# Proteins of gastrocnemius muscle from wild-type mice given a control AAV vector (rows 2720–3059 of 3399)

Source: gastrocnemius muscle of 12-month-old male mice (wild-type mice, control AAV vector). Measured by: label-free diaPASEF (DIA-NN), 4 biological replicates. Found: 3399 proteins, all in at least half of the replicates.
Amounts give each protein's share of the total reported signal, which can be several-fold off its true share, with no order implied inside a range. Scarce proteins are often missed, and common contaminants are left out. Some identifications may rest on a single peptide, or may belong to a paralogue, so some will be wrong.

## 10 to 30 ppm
Abcb6 – ATP-binding cassette sub-family B member 6
Abhd14b – Putative protein-lysine deacylase ABHD14B
Abhd5 – 1-acylglycerol-3-phosphate O-acyltransferase ABHD5
Acsf2 – Medium-chain acyl-CoA ligase ACSF2, mitochondrial
Acss2 – Acetyl-coenzyme A synthetase, cytoplasmic
Actr10 – Actin-related protein 10
Adam17 – Disintegrin and metalloproteinase domain-containing protein 17
Aifm2 – Ferroptosis suppressor protein 1
Akt1 – RAC-alpha serine/threonine-protein kinase
Aldh3a2 – Aldehyde dehydrogenase family 3 member A2
Alg3 – Dol-P-Man:Man(5)GlcNAc(2)-PP-Dol alpha-1,3-mannosyltransferase
Ambp – Protein AMBP
Ankfy1 – Rabankyrin-5
Aqp4 – Aquaporin-4
Aqp7 – Aquaporin-7
Arl2 – ADP-ribosylation factor-like protein 2
Armc8 – Armadillo repeat-containing protein 8
Arpc1b – Actin-related protein 2/3 complex subunit 1B
Atg16l1 – Autophagy-related protein 16-1
Atp6v0a1 – V-type proton ATPase 116 kDa subunit a 1
Bag1 – BAG family molecular chaperone regulator 1
Bccip – BRCA2 and CDKN1A-interacting protein
Ca4 – Carbonic anhydrase 4
Cc2d1b – Coiled-coil and C2 domain-containing protein 1B
Ccdc91 – Coiled-coil domain-containing protein 91
Cdc37l1 – Hsp90 co-chaperone Cdc37-like 1
Cdk17 – Cyclin-dependent kinase 17
Chkb – Choline/ethanolamine kinase
Chmp7 – Charged multivesicular body protein 7
Cimap1d – Protein CIMAP1D
Clec10a – C-type lectin domain family 10 member A
Cmas – N-acylneuraminate cytidylyltransferase
Comp – Cartilage oligomeric matrix protein
Coro1c – Coronin-1C
Cradd – Death domain-containing protein CRADD
Csnk1d/Csnk1e – Casein kinase I isoform delta
Csnk2a2 – Casein kinase II subunit alpha'
Cspg4 – Chondroitin sulfate proteoglycan 4
Cuedc1/Dedd – CUE domain-containing protein 1
Cutc – Copper homeostasis protein cutC homolog
Cyp2u1 – Cytochrome P450 2U1
Dazap1 – DAZ-associated protein 1
Ddx21 – Nucleolar RNA helicase 2
Dhrsx – Polyprenol dehydrogenase
Dhx36 – ATP-dependent DNA/RNA helicase DHX36
Dnajb11 – DnaJ homolog subfamily B member 11
Dnajc10 – DnaJ homolog subfamily C member 10
Drp2 – Dystrophin-related protein 2
Echdc1 – Ethylmalonyl-CoA decarboxylase
Echdc3 – Enoyl-CoA hydratase domain-containing protein 3, mitochondrial
Efhd1/Efhd2 – EF-hand domain-containing protein D1
Efl1 – Elongation factor-like GTPase 1
Egfr – Epidermal growth factor receptor
Emc10 – ER membrane protein complex subunit 10
Emc8 – ER membrane protein complex subunit 8
Eps15 – Epidermal growth factor receptor substrate 15
Erlin2 – Erlin-2
Exoc3 – Exocyst complex component 3
Exoc7 – Exocyst complex component 7
F12 – Coagulation factor XII
Fbln2 – Fibulin-2
Fbxo7 – F-box only protein 7
Fggy – FGGY carbohydrate kinase domain-containing protein
Filip1 – Filamin-A-interacting protein 1
Flii – Protein flightless-1 homolog
Flt1 – Vascular endothelial growth factor receptor 1
Fntb – Protein farnesyltransferase subunit beta
Focad – Focadhesin
Fxr2 – RNA-binding protein FXR2
Gaa – Lysosomal alpha-glucosidase
Gclm – Glutamate--cysteine ligase regulatory subunit
Gde1 – Glycerophosphodiester phosphodiesterase 1
Gdpd1 – Lysophospholipase D GDPD1
Gpx7 – Glutathione peroxidase 7
Grsf1 – G-rich sequence factor 1
Gsk3a – Glycogen synthase kinase-3 alpha
Gstt3 – Glutathione S-transferase theta-3
Gucy1a1 – Guanylate cyclase soluble subunit alpha-1
H1-5 – Histone H1.5
Hars2 – Histidine--tRNA ligase, mitochondrial
Hbs1l – HBS1-like protein
Hdac2 – Histone deacetylase 2
Heatr3 – HEAT repeat-containing protein 3
Hemk2 – Methyltransferase HEMK2
Hnrnpf – Heterogeneous nuclear ribonucleoprotein F
Hnrnph2 – Heterogeneous nuclear ribonucleoprotein H2
Hprt1 – Hypoxanthine-guanine phosphoribosyltransferase
Hsd17b7 – 3-keto-steroid reductase/17-beta-hydroxysteroid dehydrogenase 7
Iba57 – Iron-sulfur cluster assembly factor IBA57, mitochondrial
Igbp1 – Immunoglobulin-binding protein 1
Ilf2 – Interleukin enhancer-binding factor 2
Inpp5a – Inositol polyphosphate-5-phosphatase A
Insr – Insulin receptor
Isca1 – Iron-sulfur cluster assembly 1 homolog, mitochondrial
Isca2 – Iron-sulfur cluster assembly 2 homolog, mitochondrial
Itga6 – Integrin alpha-6
Itsn1 – Intersectin-1
Jpt1 – Jupiter microtubule associated homolog 1
Kif1c – Kinesin-like protein KIF1C
Klc1 – Kinesin light chain 1
Lama5 – Laminin subunit alpha-5
Lars2 – Probable leucine--tRNA ligase, mitochondrial
Lbr – Delta(14)-sterol reductase LBR
Limd1 – LIM domain-containing protein 1
Lipe – Hormone-sensitive lipase
Lsm3 – U6 snRNA-associated Sm-like protein LSm3
Lsmem1 – Leucine-rich single-pass membrane protein 1
Lxn – Latexin
Manbal – Protein MANBAL
Map7d1 – MAP7 domain-containing protein 1
Mapkapk3 – MAP kinase-activated protein kinase 3
Mfge8 – Lactadherin
Mknk1 – MAP kinase-interacting serine/threonine-protein kinase 1
Mon2 – Protein MON2 homolog
Mospd1 – Motile sperm domain-containing protein 1
Mpdu1 – Mannose-P-dolichol utilization defect 1 protein
Mrpl20 – Large ribosomal subunit protein bL20m
Mrpl22 – Large ribosomal subunit protein uL22m
Mrpl23 – Large ribosomal subunit protein uL23m
Mrpl40 – Large ribosomal subunit protein mL40
Mrpl43 – Large ribosomal subunit protein mL43
Mrpl9 – Large ribosomal subunit protein bL9m
Mrps30 – Large ribosomal subunit protein mL65
Mrps31 – Small ribosomal subunit protein mS31
Mrps7 – Small ribosomal subunit protein uS7m
Mrrf – Ribosome-recycling factor, mitochondrial
Mrtfa – Myocardin-related transcription factor A
Mtfmt – Methionyl-tRNA formyltransferase, mitochondrial
Mtfr1l – Mitochondrial fission regulator 1-like
Mtmr6 – Phosphatidylinositol-3,5-bisphosphate 3-phosphatase MTMR6
Mtres1 – Mitochondrial transcription rescue factor 1
Mvk – Mevalonate kinase
Naa20 – N-alpha-acetyltransferase 20
Naa35 – N-alpha-acetyltransferase 35, NatC auxiliary subunit
Nadk2 – NAD kinase 2, mitochondrial
Nbn – Nibrin
Nckap1 – Nck-associated protein 1
Ngly1 – Peptide-N(4)-(N-acetyl-beta-glucosaminyl)asparagine amidase
Nln – Neurolysin, mitochondrial
Nop10 – H/ACA ribonucleoprotein complex subunit 3
Nras/Kras/Hras – GTPase NRas
Nub1 – NEDD8 ultimate buster 1
Nudt16l1 – Tudor-interacting repair regulator protein
Numa1 – Nuclear mitotic apparatus protein 1
P01878 – Ig alpha chain C region
P03987 – Ig gamma-3 chain C region
Pakap – PALM2-AKAP2 fusion protein
Papln – Papilin
Pars2 – Probable proline--tRNA ligase, mitochondrial
Pbdc1 – Protein PBDC1
Pcm1 – Pericentriolar material 1 protein
Pds5b – Sister chromatid cohesion protein PDS5 homolog B
Pfdn5 – Prefoldin subunit 5
Pgm2 – Phosphopentomutase
Pip4p2 – Type 2 phosphatidylinositol 4,5-bisphosphate 4-phosphatase
Pofut2 – GDP-fucose protein O-fucosyltransferase 2
Ppie – Peptidyl-prolyl cis-trans isomerase E
Ppih – Peptidyl-prolyl cis-trans isomerase H
Ppp1r12c – Protein phosphatase 1 regulatory subunit 12C
Prkca – Protein kinase C alpha type
Prpf6 – Pre-mRNA-processing factor 6
Psip1 – PC4 and SFRS1-interacting protein
Psme3 – Proteasome activator complex subunit 3
Ptbp1 – Polypyrimidine tract-binding protein 1
Ptbp2 – Polypyrimidine tract-binding protein 2
Ptgfrn – Prostaglandin F2 receptor negative regulator
Q5EBG8 – Uncharacterized protein C1orf50 homolog
Qrsl1 – Glutamyl-tRNA(Gln) amidotransferase subunit A, mitochondrial
Rab11fip5 – Rab11 family-interacting protein 5
Ralb – Ras-related protein Ral-B
Ranbp1 – Ran-specific GTPase-activating protein
Rap2c – Ras-related protein Rap-2c
Rcn1 – Reticulocalbin-1
Rdh10 – Retinol dehydrogenase 10
Rdh11 – Retinol dehydrogenase 11
Rexo2 – Oligoribonuclease, mitochondrial
Rhoc/Rhoa – Rho-related GTP-binding protein RhoC
Rmnd1 – Required for meiotic nuclear division protein 1 homolog
Rnf170 – E3 ubiquitin-protein ligase RNF170
Rpl22l1 – Ribosomal protein eL22-like 1
Rpl3 – Large ribosomal subunit protein uL3
Rpl35a – Large ribosomal subunit protein eL33
Rprd1b – Regulation of nuclear pre-mRNA domain-containing protein 1B
Rps6ka5 – Ribosomal protein S6 kinase alpha-5
Rsl1d1 – Ribosomal L1 domain-containing protein 1
Rufy1 – RUN and FYVE domain-containing protein 1
Rwdd1 – RWD domain-containing protein 1
S100a4 – Protein S100-A4
Scfd1 – Sec1 family domain-containing protein 1
Sdhaf2 – Succinate dehydrogenase assembly factor 2, mitochondrial
Sec63 – Translocation protein SEC63 homolog
Serping1 – Plasma protease C1 inhibitor
Skic8 – Superkiller complex protein 8
Slc16a1 – Monocarboxylate transporter 1
Slc25a51 – Mitochondrial nicotinamide adenine dinucleotide transporter SLC25A51
Slc35b1 – Solute carrier family 35 member B1
Smtnl1 – Smoothelin-like protein 1
Snrnp40 – U5 small nuclear ribonucleoprotein 40 kDa protein
Snrnp70 – U1 small nuclear ribonucleoprotein 70 kDa
Snrpa1 – U2 small nuclear ribonucleoprotein A'
Spag7 – Sperm-associated antigen 7
Spart – Spartin
Spata17 – Spermatogenesis-associated protein 17
Spcs3 – Signal peptidase complex subunit 3
Specc1l – Cytospin-A
Srp54 – Signal recognition particle subunit SRP54
Srp68 – Signal recognition particle subunit SRP68
Ssbp1 – Single-stranded DNA-binding protein, mitochondrial
Ssrp1 – FACT complex subunit SSRP1
St3gal6 – Type 2 lactosamine alpha-2,3-sialyltransferase
Stat1 – Signal transducer and activator of transcription 1
Stoml2 – Stomatin-like protein 2, mitochondrial
Stub1 – E3 ubiquitin-protein ligase CHIP
Stxbp1 – Syntaxin-binding protein 1
Syap1 – Synapse-associated protein 1
Tacc2 – Transforming acidic coiled-coil-containing protein 2
Tefm – Transcription elongation factor, mitochondrial
Tfeb – Transcription factor EB
Tgfb1i1 – Transforming growth factor beta-1-induced transcript 1 protein
Tial1 – Nucleolysin TIAR
Timm22 – Mitochondrial import inner membrane translocase subunit Tim22
Tjp1 – Tight junction protein 1
Tmed3 – Transmembrane emp24 domain-containing protein 3
Tmem14c – Transmembrane protein 14C
Tmem205 – Transmembrane protein 205
Tnks1bp1 – 182 kDa tankyrase-1-binding protein
Top3b – DNA topoisomerase 3-beta-1
Tor1aip2 – Torsin-1A-interacting protein 2
Tor1b – Torsin-1B
Trafd1 – TRAF-type zinc finger domain-containing protein 1
Trappc10 – Trafficking protein particle complex subunit 10
Tsg101 – Tumor susceptibility gene 101 protein
Ttc38 – Tetratricopeptide repeat protein 38
Tubg1/Tubg2 – Tubulin gamma-1 chain
Twf1 – Twinfilin-1
U2af1 – Splicing factor U2AF 35 kDa subunit
Ubap2 – Ubiquitin-associated protein 2
Ube2g2 – Ubiquitin-conjugating enzyme E2 G2
Ubl5 – Ubiquitin-like protein 5
Vps26b – Vacuolar protein sorting-associated protein 26B
Vps41 – Vacuolar protein sorting-associated protein 41 homolog
Wdr82 – WD repeat-containing protein 82
Wwp1 – NEDD4-like E3 ubiquitin-protein ligase WWP1
Xrcc5 – X-ray repair cross-complementing protein 5
Zyx – Zyxin

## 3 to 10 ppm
Aaas – Aladin
Acbd3 – Golgi resident protein GCP60
Acox3 – Peroxisomal acyl-coenzyme A oxidase 3
Acss3 – Acyl-CoA synthetase short-chain family member 3, mitochondrial
Add1 – Alpha-adducin
Aebp1 – Adipocyte enhancer-binding protein 1
Agt – Angiotensinogen
Ak6 – Adenylate kinase isoenzyme 6
Aktip – AKT-interacting protein
Alg13 – UDP-N-acetylglucosamine transferase subunit ALG13
Ap4s1 – AP-4 complex subunit sigma-1
Asb14 – Ankyrin repeat and SOCS box protein 14
Atpaf2 – ATP synthase mitochondrial F1 complex assembly factor 2
Brcc3 – Lys-63-specific deubiquitinase BRCC36
Ca14 – Carbonic anhydrase 14
Cbx3 – Chromobox protein homolog 3
Cdh5 – Cadherin-5
Cdk16 – Cyclin-dependent kinase 16
Ciao3 – Cytosolic iron-sulfur assembly component 3
Clptm1l – Lipid scramblase CLPTM1L
Cnst – Consortin
Coro1a – Coronin-1A
Cpn2 – Carboxypeptidase N subunit 2
Ctnnbl1 – Beta-catenin-like protein 1
Dkc1 – H/ACA ribonucleoprotein complex subunit DKC1
Dyrk1a – Dual specificity tyrosine-phosphorylation-regulated kinase 1A
Echdc2 – Enoyl-CoA hydratase domain-containing protein 2, mitochondrial
Efhd2 – EF-hand domain-containing protein D2
Egln1 – Egl nine homolog 1
Enpep – Glutamyl aminopeptidase
Epn1 – Epsin-1
Fam98a – Protein FAM98A
Fkbp5 – Peptidyl-prolyl cis-trans isomerase FKBP5
G6pdx – Glucose-6-phosphate 1-dehydrogenase X
Gbp3 – Guanylate-binding protein 3
Ghdc – GH3 domain-containing protein
Hmbs – Porphobilinogen deaminase
Hpcal1 – Hippocalcin-like protein 1
Ifitm3 – Interferon-induced transmembrane protein 3
Irf3 – Interferon regulatory factor 3
Itga1 – Integrin alpha-1
Jak1 – Tyrosine-protein kinase JAK1
Lhpp – Phospholysine phosphohistidine inorganic pyrophosphate phosphatase
Lrp1 – Prolow-density lipoprotein receptor-related protein 1
Map1s – Microtubule-associated protein 1S
Metap1d – Methionine aminopeptidase 1D, mitochondrial
Mmaa – Methylmalonic aciduria type A homolog, mitochondrial
Mrpl18 – Large ribosomal subunit protein uL18m
Mrpl49 – Large ribosomal subunit protein mL49
Mrps27 – Small ribosomal subunit protein mS27
Nes – Nestin
Nmd3 – 60S ribosomal export protein NMD3
Nos3 – Nitric oxide synthase 3
Nt5c2 – Cytosolic purine 5'-nucleotidase
Nudcd1 – NudC domain-containing protein 1
Nup155 – Nuclear pore complex protein Nup155
Orai1 – Calcium release-activated calcium channel protein 1
Pdpk1 – 3-phosphoinositide-dependent protein kinase 1
Pex39 – Peroxisomal biogenesis factor 39
Pgam5 – Serine/threonine-protein phosphatase PGAM5, mitochondrial
Pgpep1 – Pyroglutamyl-peptidase 1
Pitpnc1 – Cytoplasmic phosphatidylinositol transfer protein 1
Plpp7 – Inactive phospholipid phosphatase 7
Plvap – Plasmalemma vesicle-associated protein
Polb – DNA polymerase beta
Pomgnt2 – Protein O-linked-mannose beta-1,4-N-acetylglucosaminyltransferase 2
Ppp2r5b – Serine/threonine-protein phosphatase 2A 56 kDa regulatory subunit beta isoform
Prcp – Lysosomal Pro-X carboxypeptidase
Prmt9 – Protein arginine N-methyltransferase 9
Prpf4 – U4/U6 small nuclear ribonucleoprotein Prp4
Ptgis – Prostacyclin synthase
Ptp4a1 – Protein tyrosine phosphatase type IVA 1
Rab24 – Ras-related protein Rab-24
Rae1 – mRNA export factor
Rbp1 – Retinol-binding protein 1
Rcn3 – Reticulocalbin-3
Rnaset2a/Rnaset2b – Ribonuclease T2-A
Sf3b4 – Splicing factor 3B subunit 4
Slc20a2 – Sodium-dependent phosphate transporter 2
Snrpd3 – Small nuclear ribonucleoprotein Sm D3
Stambp – STAM-binding protein
Stradb – STE20-related kinase adapter protein beta
Tax1bp3 – Tax1-binding protein 3
Top2b – DNA topoisomerase 2-beta
Trappc11 – Trafficking protein particle complex subunit 11
Trappc2 – Trafficking protein particle complex subunit 2
Umps – Uridine 5'-monophosphate synthase
Uqcc2 – Ubiquinol-cytochrome c reductase complex assembly factor 2
Vac14 – Protein VAC14 homolog
Vps33a – Vacuolar protein sorting-associated protein 33A
Vps4a – Vacuolar protein sorting-associated protein 4A
Xrcc6 – X-ray repair cross-complementing protein 6
Ybx2 – Y-box-binding protein 2
Yif1a – Protein YIF1A
Zc3h15 – Zinc finger CCCH domain-containing protein 15